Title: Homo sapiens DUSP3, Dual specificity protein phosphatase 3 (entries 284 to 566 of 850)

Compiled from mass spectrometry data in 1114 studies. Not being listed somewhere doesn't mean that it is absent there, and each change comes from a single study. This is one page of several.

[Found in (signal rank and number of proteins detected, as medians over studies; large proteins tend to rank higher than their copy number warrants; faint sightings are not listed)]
- nasal mucosa [rank 1600 of 4000 (1 study)]
- KURAMOCHI cells [rank 1800 of 5100 (1 study)]
- lung alveoli [rank 1000 of 1700 (1 study)]
- choroid plexus organoids [rank 2000 of 6300 (1 study)]
- rectal cancer [rank 1600 of 4000 (1 study)]
- dorsolateral prefrontal cortex [rank 1400 of 2800 (1 study)]
- AML cells [rank 1900 of 5800 (4 studies, 1700 to 3200)]
- JSQ-3 cells [rank 1500 of 3300 (1 study)]
- DU145 cells [rank 2000 of 6200 (2 studies, 1800 to 2200)]
- hepatocyte spheroids [rank 1400 of 3200 (3 studies, 1200 to 1800)]
- pancreatic stellate cells [rank 1700 of 4200 (1 study)]
- SW1990 cells [rank 2100 of 7000 (1 study)]
- lung endothelial cells [rank 2400 of 8500 (1 study)]
- AMO-1 cells [rank 1300 of 2600 (1 study)]
- Calu-3 cells [rank 2200 of 7400 (2 studies, 1600 to 2900)]
- aortic smooth muscle cells [rank 1900 of 5300 (1 study)]
- ES-2 cells [rank 1800 of 4800 (1 study)]
- brain microvascular endothelial cells [rank 1800 of 4900 (5 studies, 1500 to 2400)]
- Huh7 cells (Homo sapiens with MERS coronavirus) [rank 2100 of 6900 (1 study)]
- SK-HEP-1 cells [rank 1600 of 3600 (1 study)]
- SCC61 cells [rank 1500 of 3300 (1 study)]
- HepAD38 cells [rank 1700 of 4400 (1 study)]
- alveolar type 2 epithelial cells [rank 1300 of 2600 (1 study)]
- coronary artery smooth muscle cells [rank 1600 of 3600 (2 studies, 1500 to 1600)]
- MEL202 R625G-DEG cells [rank 2300 of 7900 (1 study)]
- mural thrombus [rank 1100 of 1700 (1 study)]
- neuroepithelial stem cells [rank 1500 of 3200 (1 study)]
- mature scar [rank 980 of 1400 (1 study)]
- iPSC-derived neurons [rank 2200 of 6800 (6 studies, 1300 to 4100)]
- pancreas [rank 1700 of 4400 (4 studies, 1400 to 2400)]
- HepaRG cells [rank 1300 of 2300 (2 studies, 1200 to 1400)]
- LN-18 cells [rank 1300 of 2300 (1 study)]
- Calu-3 cells (Homo sapiens with Severe acute respiratory syndrome coronavirus 2) [rank 2300 of 7400 (4 studies, 1500 to 3300)]
- A-498 cells [rank 1900 of 5300 (2 studies, 1300 to 2600)]
- colon [rank 1700 of 4300 (6 studies, 540 to 2700)]
- HEK293T cells [rank 1900 of 5400 (40 studies, middle half 1500 to 2700)]
- exocrine pancreas [rank 2000 of 5800 (2 studies)]
- tonsil [rank 1900 of 5000 (1 study)]
- endothelial cells [rank 1700 of 4300 (1 study)]
- cardiac fibroblasts [rank 1500 of 3200 (2 studies, 1200 to 1800)]
- A2780 cells [rank 2100 of 6100 (4 studies, 1300 to 2200)]
- HK-2 cells [rank 1800 of 4600 (2 studies, 820 to 2800)]
- skin fibroblasts [rank 1800 of 4400 (7 studies, 660 to 2300)]
- PANC-1 and stellate cell co-culture [rank 1200 of 2200 (1 study)]
- BT-20 cells [rank 2100 of 6000 (2 studies, 1200 to 2900)]
- glomerulus [rank 1100 of 1800 (4 studies, 560 to 1300)]
- urothelial tumor cells [rank 1600 of 3700 (1 study)]
- pancreatic β-like cell spheroids [rank 1300 of 2400 (1 study)]
- medulloblastoma [rank 2400 of 7700 (2 studies, 1600 to 3100)]
- neural stem cells [rank 2500 of 8400 (2 studies, 2100 to 2900)]
- articular chondrocytes [rank 2300 of 7200 (1 study)]
- brain endothelial cells [rank 2500 of 8500 (1 study)]
- SaOS-2 cells [rank 2300 of 7000 (1 study)]
- placenta [rank 1400 of 2500 (1 study)]
- cancer-associated fibroblasts [rank 2200 of 6700 (2 studies, 1200 to 3200)]
- A549-ACE2 cells [rank 2100 of 5700 (3 studies, 1300 to 3400)]
- head and neck squamous cell carcinoma tumor [rank 2600 of 9200 (1 study)]
- cortical organoids [rank 1900 of 4900 (3 studies, 1900 to 2500)]
- trigeminal ganglion [rank 1300 of 2300 (1 study)]
- anterior lens capsule [rank 2000 of 5500 (1 study)]
- 786-O cells [rank 1300 of 2200 (1 study)]
- neutrophils [rank 1700 of 3800 (2 studies, 930 to 2500)]
- testis [rank 2100 of 5700 (1 study)]
- BT-474 cells [rank 2100 of 5800 (4 studies, 1000 to 3000)]
- umbilical vein endothelial cells [rank 2100 of 5900 (3 studies, 1800 to 2700)]
- NIH:OVCAR-3 cells [rank 2000 of 4900 (1 study)]
- thyroid [rank 1300 of 2200 (1 study)]
- H4 cells [rank 2000 of 5100 (1 study)]
- exocrine pancreas parenchyma [rank 2100 of 5900 (1 study)]
- NCI-H1650 cells [rank 1600 of 3300 (1 study)]
- intestinal epithelial cell monolayers [rank 2100 of 5500 (1 study)]
- THP-1 cells (Homo sapiens with Mycobacterium marinum) [rank 1500 of 3100 (1 study)]
- A549 cells (Homo sapiens with Human adenovirus C serotype 5) [rank 2100 of 5600 (1 study)]
- colorectal tumor [rank 1800 of 4000 (5 studies, 1300 to 3100)]
- HPAC cells [rank 1800 of 4300 (2 studies, 1600 to 2000)]
- OCI-AML5 cells [rank 2200 of 5900 (1 study)]
- LNCaP cells [rank 2200 of 6000 (7 studies, 1400 to 4000)]
- PNT1A cells [rank 2100 of 5300 (1 study)]
- bone marrow mesenchymal progenitor cells [rank 1700 of 3500 (1 study)]
- HCCLM3 cells [rank 2200 of 5800 (1 study)]
- HCT-15 cells [rank 2200 of 5900 (2 studies, 1900 to 2400)]
- Huh7 cells (Homo sapiens with Severe acute respiratory syndrome coronavirus 2) [rank 2200 of 5900 (2 studies, 1600 to 2700)]
- iris [rank 1500 of 2800 (1 study)]
- Caki-1 cells [rank 1500 of 2800 (2 studies)]
- H1299 cells [rank 2400 of 7300 (3 studies, 2300 to 3300)]
- HEK293 cells [rank 2300 of 6200 (42 studies, middle half 1600 to 2700)]
- Huh7 xenograft tumor (Homo sapiens with Mus musculus) [rank 1900 of 4400 (1 study)]
- PL45 cells [rank 1400 of 2500 (1 study)]
- lymph node [rank 1300 of 2000 (1 study)]
- thyroid gland [rank 1800 of 4100 (2 studies, 1700 to 2000)]
- SW480 cells [rank 2500 of 7400 (6 studies, 1200 to 4300)]
- cartilage chondrocytes [rank 1600 of 3100 (1 study)]
- dermal microvascular endothelial cells [rank 2400 of 6700 (2 studies, 2100 to 2600)]
- ARPE-19 cells [rank 2400 of 6600 (2 studies, 1200 to 3600)]
- A549-hACE2 cells [rank 2400 of 6700 (1 study)]
- LNCaP-abl cells [rank 1300 of 1900 (1 study)]
- ovarian carcinoma [rank 1900 of 4400 (1 study)]
- N/TERT keratinocytes [rank 2000 of 4700 (1 study)]
- iPSC-derived astrocytes [rank 2400 of 6800 (4 studies, 1200 to 3500)]
- A549-hACE2 cells (Homo sapiens with Severe acute respiratory syndrome coronavirus 2) [rank 2400 of 6700 (1 study)]
- EGI-1 cells [rank 2200 of 5800 (1 study)]
- tumor-associated macrophages [rank 2000 of 4700 (2 studies, 1000 to 3000)]
- COR-L24 cells [rank 2700 of 8500 (1 study)]
- ACH-3P cells [rank 1500 of 2600 (1 study)]
- Hep3B2.1-7 cells [rank 2400 of 6600 (1 study)]
- SK-N-SH cells (Homo sapiens with Severe acute respiratory syndrome coronavirus 2) [rank 2000 of 4600 (1 study)]
- prostate cancer organoids [rank 2500 of 7100 (1 study)]
- MCF-7 cells [rank 2400 of 6400 (21 studies, middle half 1900 to 3200)]
- iPSC-derived endothelial cells [rank 2400 of 6700 (1 study)]
- CFPAC-1 cells [rank 1400 of 2200 (2 studies)]
- liver spheroids [rank 2300 of 5900 (1 study)]
- peripheral blood leukemia cells [rank 2300 of 5600 (3 studies, 2200 to 3700)]
- Tig120 fibroblasts [rank 1800 of 3500 (1 study)]
- THP-1 cells (Homo sapiens with Semliki Forest virus) [rank 2100 of 4900 (1 study)]
- HT-29 cells [rank 2700 of 8300 (4 studies, 1500 to 3200)]
- iPS cells [rank 2600 of 7100 (2 studies, 2400 to 2800)]
- breast tumor [rank 1900 of 4100 (5 studies, 1500 to 2400)]
- NUGC cells [rank 1400 of 2200 (1 study)]
- U1 cells (Homo sapiens with Human immunodeficiency virus 1) [rank 2400 of 6400 (1 study)]
- DLD-1 cells [rank 2300 of 5600 (6 studies, 1800 to 3000)]
- iPSC-derived astrocytes (Homo sapiens with JC polyomavirus) [rank 2600 of 7600 (1 study)]
- trophoblast stem cells [rank 2200 of 5200 (2 studies)]
- intermediate monocytes [rank 1900 of 4100 (1 study)]
- PL-21 cells [rank 2300 of 5700 (1 study)]
- aortic endothelial cells [rank 2400 of 6100 (2 studies, 2200 to 2500)]
- LNCaP AI cells [rank 2500 of 6700 (1 study)]
- H441 cells [rank 2700 of 7700 (2 studies, 2100 to 3300)]
- 293T cells [rank 2700 of 7600 (1 study)]
- urothelial tumoroids [rank 1900 of 3800 (1 study)]
- bone marrow mesenchymal stem cells [rank 1900 of 4000 (3 studies, 710 to 3500)]
- 293T cells (Homo sapiens with Severe acute respiratory syndrome coronavirus 2) [rank 2700 of 7600 (1 study)]
- MIA PaCa-2 cells [rank 2200 of 5200 (11 studies, middle half 1800 to 2700)]
- HaCaT cells [rank 2800 of 8400 (3 studies, 2200 to 2900)]
- vertebra bone marrow [rank 2300 of 5400 (1 study)]
- SQ20B cells [rank 1800 of 3200 (1 study)]
- UPMM2 cells [rank 1700 of 3000 (1 study)]
- BT-549 cells [rank 2600 of 7000 (3 studies, 1400 to 2900)]
- pancreatic islets [rank 2100 of 4700 (3 studies, 1600 to 2100)]
- mammary epithelial and breast cancer cell lines [rank 2000 of 4300 (1 study)]
- Capan-2 cells [rank 2200 of 4900 (1 study)]
- limbal epithelial stem cells [rank 2000 of 4100 (1 study)]
- UPMM3 cells [rank 1800 of 3200 (1 study)]
- OCI-AML2 cells [rank 2300 of 5200 (2 studies, 1400 to 3100)]
- RKO cells [rank 2400 of 5600 (6 studies, 1400 to 3600)]
- HEK293T cells (Homo sapiens with Severe acute respiratory syndrome coronavirus 2) [rank 2300 of 5200 (1 study)]
- HBEC3-KT cells [rank 2100 of 4600 (1 study)]
- visceral adipose tissue [rank 1600 of 2500 (1 study)]
- KG-1 cells [rank 2500 of 6000 (1 study)]
- dermal lymphatic endothelial cells [rank 2200 of 4600 (1 study)]
- brainstem organoids [rank 1700 of 3000 (1 study)]
- AsPC-1 cells [rank 2300 of 5300 (2 studies, 2200 to 2500)]
- WM-266-4 cells [rank 1600 of 2500 (1 study)]
- nasal epithelium ALI culture [rank 2100 of 4300 (1 study)]
- SW1463 cells [rank 3000 of 8600 (1 study)]
- kidney organoids [rank 2000 of 3800 (2 studies, 1900 to 2000)]
- ovarian tumor [rank 2700 of 7300 (3 studies, 2200 to 3100)]
- sperm [rank 2300 of 5000 (4 studies, 1300 to 3600)]
- ERα-CALUX cells [rank 2200 of 4700 (1 study)]
- HFFF-TERT fibroblasts (Homo sapiens with human cytomegalovirus) [rank 2700 of 7300 (1 study)]
- colorectal adenoma [rank 2500 of 6300 (2 studies, 2000 to 3100)]
- LPS141 cells [rank 2600 of 6600 (1 study)]
- cancer cell lines [rank 2700 of 6900 (2 studies, 1400 to 3900)]
- placenta barrier model [rank 2700 of 7000 (1 study)]
- bronchial epithelial cells [rank 2200 of 4600 (2 studies, 1800 to 2600)]
- keratinocytes [rank 2000 of 4000 (5 studies, 1900 to 2500)]
- CaOV3 cells [rank 2300 of 5000 (1 study)]
- meibomian gland carcinoma cells [rank 2000 of 3800 (1 study)]
- T-REx-293 cells [rank 2700 of 7100 (2 studies, 2100 to 3400)]
- breast [rank 2500 of 5900 (3 studies, 1600 to 2700)]
- organotypic epidermis [rank 2700 of 6700 (1 study)]
- NCI-H23 cells [rank 2500 of 6100 (2 studies, 1800 to 3200)]
- RPE1 cells [rank 2000 of 3800 (4 studies, 1300 to 2200)]
- KM12C cells [rank 2700 of 6800 (1 study)]
- NUGC-4 cells [rank 1600 of 2300 (1 study)]
- Hs 578T cells [rank 2500 of 5600 (2 studies, 1400 to 3500)]
- SH-SY5Y cells [rank 2800 of 7300 (12 studies, middle half 2100 to 3100)]
- HPNE cells [rank 2300 of 4900 (1 study)]
- MDA-MB-231-LM2 cells [rank 2500 of 5600 (1 study)]
- lung adenocarcinoma cells [rank 2800 of 7100 (2 studies, 1700 to 3800)]
- patient-derived tumoroids [rank 2700 of 6600 (1 study)]
- RMG-1 cells [rank 1700 of 2500 (1 study)]
- skin [rank 1900 of 3400 (7 studies, 1600 to 2400)]
- myospheres [rank 1600 of 2500 (1 study)]
- nasal epithelium ALI culture (Homo sapiens with Severe acute respiratory syndrome coronavirus 2) [rank 2200 of 4300 (1 study)]
- SK-N-BE(2) cells [rank 2700 of 6600 (2 studies, 1600 to 3800)]
- U937 cells [rank 2400 of 5400 (6 studies, 2200 to 2900)]
- SCaBER cells [rank 2500 of 5400 (1 study)]
- BeWo b30 cells [rank 2100 of 4000 (1 study)]
- differentiated neurons [rank 1900 of 3200 (1 study)]
- cultured adipocytes [rank 2600 of 6000 (1 study)]
- TT cells [rank 3000 of 8100 (1 study)]
- valve interstitial cells [rank 2900 of 7600 (1 study)]
- ovarian clear cell carcinoma cells [rank 2700 of 6100 (1 study)]
- MM6 cells [rank 2600 of 5900 (1 study)]
- HFF-1 cells (Homo sapiens with Monkeypox virus) [rank 1900 of 3000 (1 study)]
- Hs 766T cells [rank 1800 of 2700 (1 study)]
- epithelial cells [rank 1800 of 2900 (1 study)]
- skin-derived mast cells [rank 2200 of 4100 (1 study)]
- MUTZ-3 cells [rank 2200 of 4200 (1 study)]
- glioblastoma stem cells [rank 2000 of 3400 (1 study)]
- BT40 cells [rank 2300 of 4600 (1 study)]
- myotubes [rank 2400 of 4800 (1 study)]
- OV81.2 cells [rank 2900 of 7200 (1 study)]
- olfactory mucosa [rank 2000 of 3300 (1 study)]
- 22Rv1 cells [rank 2500 of 5200 (7 studies, 1300 to 4300)]
- synovial fibroblasts [rank 2200 of 4100 (2 studies, 1400 to 3000)]
- MelJuSo cells [rank 2800 of 6700 (1 study)]
- foreskin fibroblasts [rank 1900 of 3000 (3 studies, 1100 to 4000)]
- iPSC-derived neural cells [rank 3200 of 8300 (1 study)]
- NT2-D1 cells [rank 2400 of 4800 (1 study)]
- OPM-2 cells [rank 3200 of 8100 (1 study)]
- HT-1080 cells [rank 2900 of 6600 (4 studies, 780 to 3600)]
- osteoblasts [rank 3000 of 7100 (1 study)]
- ChiPS4 cells [rank 2200 of 3900 (1 study)]
- embryonic stem cells [rank 3200 of 8100 (4 studies, 1600 to 4700)]
- LS180 cells [rank 3700 of 11000 (1 study)]
- SIG-M5 cells [rank 2700 of 5800 (1 study)]
- amniotic fluid cells [rank 1800 of 2700 (1 study)]
- UM-UC-3 cells [rank 2300 of 4100 (2 studies, 1500 to 3100)]
- MRC-5 cells [rank 2700 of 5900 (1 study)]
- bone marrow stromal stem cells [rank 2200 of 3700 (1 study)]
- HAP1 cells [rank 3000 of 7100 (9 studies, middle half 2000 to 3300)]
- colon mucosa [rank 2300 of 4200 (3 studies, 1500 to 2500)]
- prostate cancer cells [rank 3300 of 8400 (2 studies, 2600 to 3900)]
- iPSC-derived retinal pigment epithelium [rank 3100 of 7600 (1 study)]
- tumor [rank 2800 of 6200 (1 study)]
- NCI-H838 cells [rank 2000 of 3100 (1 study)]
- BJ-5ta cells [rank 2900 of 6400 (1 study)]
- MCF10A cells [rank 3100 of 7200 (5 studies, 2000 to 3400)]
- MRC-5 cells (Homo sapiens with Simian adenovirus Y25 with Severe acute respiratory syndrome coronavirus 2) [rank 2800 of 5900 (1 study)]
- Jurkat cells [rank 2900 of 6700 (10 studies, middle half 2400 to 3300)]
- IMR-32 cells [rank 2000 of 3200 (1 study)]
- iPSC-derived cardiac cells [rank 3000 of 6800 (1 study)]
- pericytes (Homo sapiens with Severe acute respiratory syndrome coronavirus 2) [rank 2900 of 6500 (1 study)]
- HaCaT cells (Homo sapiens with Human alphaherpesvirus 1) [rank 2800 of 5800 (1 study)]
- placental villi (Homo sapiens with Zika virus) [rank 2100 of 3200 (1 study)]
- colon organoids [rank 2500 of 4800 (2 studies, 1400 to 3700)]
- iPSC-derived midbrain progenitor cells [rank 3000 of 6700 (1 study)]
- OVSAHO cells [rank 2600 of 5000 (1 study)]
- A549 cells (Homo sapiens with Simian adenovirus Y25 with Severe acute respiratory syndrome coronavirus 2) [rank 3000 of 6400 (1 study)]
- HLE-B3 cells [rank 2500 of 4600 (1 study)]
- bone marrow mesenchymal stromal cells [rank 2800 of 5800 (1 study)]
- cytotrophoblast progenitor cells [rank 2000 of 2900 (1 study)]
- hESC-derived organoids [rank 3100 of 7200 (1 study)]
- mesenchymal stem cells [rank 3100 of 6800 (3 studies, 1700 to 3600)]
- fibroblasts [rank 2800 of 5700 (4 studies, 1300 to 5100)]
- iPSC-derived cortical neurons [rank 2800 of 5500 (2 studies, 2700 to 2800)]
- esophagus [rank 2600 of 4700 (2 studies, 2200 to 3000)]
- Panc-1 cells [rank 3000 of 6600 (5 studies, 1900 to 4100)]
- SNU-C5 cells (Homo sapiens with Escherichia coli) [rank 3600 of 9100 (1 study)]
- HFF-1 cells (Homo sapiens with Human betaherpesvirus 5) [rank 2700 of 5100 (1 study)]
- SKM-1 cells [rank 2900 of 6000 (1 study)]
- brown adipocytes [rank 2100 of 3100 (1 study)]
- astrocytes [rank 2600 of 4800 (2 studies, 2400 to 2800)]
- 1BR3-hTERT cells [rank 3300 of 7400 (1 study)]
- induced hepatocytes [rank 2900 of 5900 (1 study)]
- THP-1 macrophages (Homo sapiens with Vaccinia virus) [rank 3200 of 7200 (1 study)]
- pericytes (Homo sapiens with Human immunodeficiency virus 1 with Severe acute respiratory syndrome coronavirus 2) [rank 3100 of 6500 (1 study)]
- mesangial cells [rank 3100 of 6800 (1 study)]
- AC16 cells [rank 3100 of 6500 (2 studies, 2900 to 3200)]
- renal proximal tubular epithelial cells (Homo sapiens with BK polyomavirus) [rank 3300 of 7500 (1 study)]
- LM3 cells [rank 2800 of 5300 (1 study)]
- BxPC-3 cells [rank 2200 of 3400 (2 studies)]
- Ewing sarcoma cells [rank 3300 of 7300 (1 study)]
- ML-2 cells [rank 2900 of 5800 (1 study)]
- mammary xenograft tumor (Homo sapiens with Mus musculus) [rank 3400 of 8100 (1 study)]
- HCT116 cells [rank 3000 of 6000 (23 studies, middle half 2500 to 3200)]
- ileum [rank 2300 of 3500 (1 study)]
- SNU-C5 cells [rank 3400 of 8000 (1 study)]
- colorectal cancer organoids [rank 3100 of 6300 (2 studies, 2800 to 3300)]
- tumor pericytes [rank 2900 of 5600 (1 study)]
- JeKo-1 cells [rank 2900 of 5500 (1 study)]
- AC16 cells (Homo sapiens with Severe acute respiratory syndrome coronavirus 2) [rank 2500 of 4400 (1 study)]
- KM12SM cells [rank 3200 of 6700 (1 study)]
- blood neutrophils [rank 2600 of 4400 (4 studies, 2500 to 3500)]
- Mono-Mac-6 cells [rank 3000 of 6000 (1 study)]
- DAOY cells [rank 3000 of 5900 (2 studies, 2500 to 3400)]
- diffuse intrinsic pontine glioma cells [rank 2500 of 4100 (1 study)]
- 2102Ep cells [rank 2200 of 3200 (1 study)]
- meninges [rank 2200 of 3100 (1 study)]
- astrocytes (Homo sapiens with Severe acute respiratory syndrome coronavirus 2) [rank 2900 of 5600 (1 study)]
- colon goblet cells [rank 3200 of 6800 (1 study)]
- gastric cancer cell lines [rank 3400 of 7500 (1 study)]